== GPBP1L1 – Vasculin-like protein 1 in Homo sapiens [Q9HC44] ==

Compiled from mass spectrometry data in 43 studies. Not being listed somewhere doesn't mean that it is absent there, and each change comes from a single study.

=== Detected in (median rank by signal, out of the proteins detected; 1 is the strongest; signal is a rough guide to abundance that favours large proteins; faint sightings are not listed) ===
hCMEC/D3 cells	#600 of 3200 (1 study)
MD55A3 cells	#3000 of 7700 (1 study)
JJN-3 cells	#4100 of 8400 (1 study)
HEK293T cells	#4300 of 7600 (3 studies, 2300 to 6600)
PANC-1 cells	#4500 of 7800 (1 study)
THP-1 macrophages	#4700 of 7100 (1 study)
NCI-H929 cells	#5200 of 8500 (1 study)
22Rv1 cells	#4800 of 7300 (1 study)
KM12 cells	#4600 of 6700 (1 study)
RC-K8 cells	#5100 of 7800 (1 study)
THP-1 macrophages (Homo sapiens with Vaccinia virus)	#5000 of 7200 (1 study)
induced pluripotent stem cells	#5500 of 8800 (2 studies, 4700 to 6300)
colon organoids	#5200 of 7500 (1 study)
T-REx-293 cells	#5800 of 8900 (1 study)
LS180 cells	#6700 of 11000 (1 study)
prostate cancer cells	#6400 of 9600 (1 study)
HCT116 cells	#6800 of 11000 (1 study)
1321N1 cells	#6900 of 11000 (1 study)
Huh7 cells	#7100 of 11000 (1 study)
embryoid bodies	#6700 of 9500 (1 study)
SK-MEL-28 cells	#7300 of 11000 (1 study)
MDA-MB-468 cells	#7400 of 11000 (1 study)

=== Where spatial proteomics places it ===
nucleosol	HCC827 cells, MCF7 cells, NCI-H322 cells
nucleus	U2OS cells, NCI-H1975 cells, NCI-H2009 cells

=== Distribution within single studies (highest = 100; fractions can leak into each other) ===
haematopoietic and lymphoid cancer cell lines 100, large intestine cancer cell lines 62, prostate cancer cell lines 62, stomach cancer cell lines 60, down to thyroid cancer cells 14
HCC1187 cells 100, HCC70 cells 74, HCC1569 cells 67, SK-BR-3 cells 60, down to MCF7 cells 44

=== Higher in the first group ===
human HEK293T cells; HBO1 overexpression vs empty vector: quantified only in HBO1 overexpression (n=3)
proliferative early-passage human IMR90 lung fibroblasts; hydrogen peroxide (2 h, lysed 24 h later) vs untreated: 1.6× (n=3)
human KM-12 colorectal cancer cells; 100 nM CG-428 (2 h) vs DMSO: 1.7× (n=3)

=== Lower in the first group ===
10-week cortical organoids differentiated from human induced pluripotent stem cells vs human induced pluripotent stem cells (UCLiOO017-A-1 line); cortical organoids (IDMA medium) vs undifferentiated iPSCs: quantified only in iPSC (n=3)
human HCC827 lung adenocarcinoma cells; gefitinib-resistant HCC827/GR vs parental HCC827: quantified only in HCC827 parental (n=3)
human HEK293T cells; chronic heat stress 39 °C for 4 days vs 37 °C, Hsp90α knockout: 3.2× (n=3)
human HEK293T cells; chronic heat stress 39 °C for 4 days vs 37 °C, Hsp90β knockout: 1.7× (n=3)
human HMC3 microglial cells; narciclasine (24 h) vs DMSO: 2.8× (n=3)
human HMC3 microglial cells; Torin2 (24 h) vs DMSO: 1.9× (n=3)
H9 human embryonic stem cells differentiating into induced neurons by NGN2 induction; day 4 vs day 0 of neuronal differentiation: 1.4× (n=2)
human KOLF2.1J iPSCs differentiated into neurons in culture; day 3 of neuronal differentiation vs undifferentiated iPSCs: 1.5× (n=5)
human KOLF2.1J iPSCs differentiated into neurons in culture; day 7 of neuronal differentiation vs undifferentiated iPSCs: 1.5× (n=5)
human KOLF2.1J iPSCs differentiated into neurons in culture; day 10 of neuronal differentiation vs undifferentiated iPSCs: 1.9× (n=5)
human KOLF2.1J iPSCs differentiated into neurons in culture; day 14 of neuronal differentiation vs undifferentiated iPSCs: 2.6× (n=5); this study has 2 more such comparisons
human K562 chronic myeloid leukemia cells and their imatinib-resistant derivative ImR; imatinib-resistant ImR vs parental K562, both drug-free: 1.5× (n=4)
human MCF7 breast cancer cells; tamoxifen-resistant (TAMR) vs parental, both serum-starved and unstimulated: 2.2× (n=3)
human NCI-H660 cells; compound T (48 h) vs DMSO: quantified only in H660 DMSO (n=3)
human ReNcell neural stem cells differentiated into neurons; day 18 vs day 0 of neuronal induction, 2D culture: 1.4× (n=2)
human ReNcell neural stem cells differentiated into neurons; day 3 vs day 0 of neuronal induction, 3D culture: 1.5× (n=2)
human ReNcell neural stem cells differentiated into neurons; day 8 vs day 0 of neuronal induction, 3D culture: 2.1× (n=2)
human ReNcell neural stem cells differentiated into neurons; day 18 vs day 0 of neuronal induction, 3D culture: 3.3× (n=2)
human SK-MEL-2 melanoma cells; CDS2 knockout vs control sgRNA: 1.6× (n=4)
PMA-differentiated human THP-1 macrophages; MVA infection (12 h) vs mock-infected (12 h): 1.3× (n=2)
PMA-differentiated human THP-1 macrophages; MVA infection with cytosine arabinoside (12 h) vs mock-infected (12 h): 1.3× (n=2)

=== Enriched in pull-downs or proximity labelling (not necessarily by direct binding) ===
pull-downs with recombinant K57A-Rlig1 from lysates of human HEK293 Rlig1-knockout cells vs pull-downs with beads alone from lysates of human HEK293 Rlig1-knockout cells; K57A-Rlig1 pull-down vs bead control, menadione-treated cells: 75× (n=3)
streptavidin pull-downs of biotinylated proteins from human HEK-293T cells transduced with lentiviral constructs; TurboID::SQSTM1 pull-down vs TurboID alone: 7.9× (n=4)
streptavidin pull-downs with biotinylated monobodies from human K562 cell lysate; AS25 monobody pull-down vs HA4 Y87A control monobody pull-down: 2.2× (n=3)
anti-V5 pull-downs from human OVCAR5 ovarian cancer cells; V5-CT45 pull-down vs V5 alone: quantified only in OVCAR5 V5-CT45 (n=3)

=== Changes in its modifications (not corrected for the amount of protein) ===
S21 phosphorylation (Q9HC44): human BL-2 Burkitt lymphoma cells; 30 min anti-IgM stimulation vs unstimulated, both with DMSO solvent: 1.7× higher (n=2)
S274 phosphorylation (Q9HC44): human cardiac myocytes (HCM) in culture; 10% serum (10 min) vs untreated: 3.4× lower (n=4)
S274 phosphorylation (Q9HC44): human HaCaT cells; 10% serum (10 min) vs untreated: 2.1× lower (n=4)
S292 phosphorylation (Q9HC44): FACS-sorted erythroid cells from in vitro differentiation of human CD34+ hematopoietic stem and progenitor cells; orthochromatic stage vs polychromatophilic stage: 2.7× higher (n=4)
S292 phosphorylation (Q9HC44): human HCT116 cells; Salmonella infection (2 h) vs uninfected: 1.6× lower (n=3)
S442 phosphorylation (Q9HC44): human BT-474 cells; 10% serum (10 min) vs untreated: 2.5× lower (n=4)
S445 phosphorylation (Q9HC44): human BL-2 Burkitt lymphoma cells; 30 min anti-IgM stimulation vs unstimulated, both with DMSO solvent: 1.6× lower (n=2)
S445 phosphorylation (Q9HC44): human HaCaT cells; 10% serum (10 min) vs untreated: 13× lower (n=4)
S49 phosphorylation (Q9HC44): human cardiac myocytes (HCM) in culture; 10% serum (10 min) vs untreated: 9.5× higher (n=4)
S49 phosphorylation (Q9HC44): human HaCaT cells; 10% serum (10 min) vs untreated: 2.7× higher (n=4)
S50 phosphorylation (Q9HC44): human cardiac myocytes (HCM) in culture; 10% serum (10 min) vs untreated: 27× higher (n=4)
S76 phosphorylation (Q9HC44): human BL-2 Burkitt lymphoma cells; 30 min anti-IgM stimulation vs unstimulated, both with DMSO solvent: 1.4× lower (n=2)
S76 phosphorylation (Q9HC44): human OVCAR5 ovarian cancer cells; cisplatin for 24 h vs untreated, V5-CT45 cells: 2.1× lower (n=4)
T301 phosphorylation (Q9HC44): human HaCaT cells; 10% serum (10 min) vs untreated: 3.1× lower (n=4)
T301 phosphorylation (Q9HC44): human RPE-1 retinal pigment epithelial cells; DYRK1A(WT)-SFB overexpression vs parental: 2.1× higher (n=4)
T301 phosphorylation (Q9HC44): human RPE-1 retinal pigment epithelial cells; kinase-dead DYRK1A(K188R)-SFB vs wild-type DYRK1A-SFB overexpression: 3× lower (n=4)
T301 phosphorylation (Q9HC44): human SU-DHL-4 cells; additional 10% serum (10 min) vs untreated: 2× lower (n=4)